TG 18:1_20:1_18:2

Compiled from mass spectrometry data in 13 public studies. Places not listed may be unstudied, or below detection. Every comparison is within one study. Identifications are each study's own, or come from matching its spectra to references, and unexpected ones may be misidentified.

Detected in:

* blood plasma (Homo sapiens) [2 studies]
* brain (Mus musculus) [2 studies]
* liver (Mus musculus) [2 studies]
* blood serum (Mus musculus) [2 studies]
* bulb (Allium sativum) [1 study]
* aerial parts (Arabidopsis thaliana) [1 study]
* HCT116 spheroids (Homo sapiens) [1 study]
* HT-29 spheroids (Homo sapiens) [1 study]
* MIA PaCa-2 cells (Homo sapiens) [1 study]
* PANC-1 cells (Homo sapiens) [1 study]
* white adipose tissue (Homo sapiens) [1 study]
* adrenal gland (Mus musculus) [1 study]
* brown adipose tissue (Mus musculus) [1 study]
* ear skin (Mus musculus) [1 study]
* eye (Mus musculus) [1 study]
* kidney (Mus musculus) [1 study]
* skeletal muscle (Mus musculus) [1 study]
* small intestine (Mus musculus) [1 study]
* testis (Mus musculus) [1 study]
* white adipose tissue (Mus musculus) [1 study]
* lung (Mus musculus) [1 study]
* lung (Mus musculus with Mycobacterium tuberculosis) [1 study]
* adipose tissue (Mus musculus) [1 study]
* perigonadal white adipose tissue (Mus musculus) [1 study]
* blood plasma (Rattus norvegicus) [1 study]
* fruit (Solanum lycopersicum) [1 study]

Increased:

* blood plasma of adult human donors | Alport syndrome vs healthy control | 1.5-fold (n=20)
* blood plasma of adult human donors | diabetic kidney disease vs healthy control | 1.9-fold (n=15)

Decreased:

* lung of adult female BALB/c mice | 12 weeks after Mycobacterium tuberculosis infection vs uninfected | 1.5-fold (n=5)